PLEOSDRAFT_1111004 – Cytochrome P450 in Pleurotus ostreatus

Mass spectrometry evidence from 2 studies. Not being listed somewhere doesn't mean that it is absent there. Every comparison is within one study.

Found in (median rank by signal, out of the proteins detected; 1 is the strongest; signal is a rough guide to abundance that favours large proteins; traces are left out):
• cultured cells  #2500 of 3900 (1 study)

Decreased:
• xylose only vs glucose only as carbon source, in Pleurotus ostreatus mycelium grown in submerged culture: 2.5-fold (n=2)
• 70% glucose/30% xylose vs glucose only as carbon source, in Pleurotus ostreatus mycelium grown in submerged culture: 2.7-fold (n=2)
• 30% glucose/70% xylose vs glucose only as carbon source, in Pleurotus ostreatus mycelium grown in submerged culture: 2.3-fold (n=2)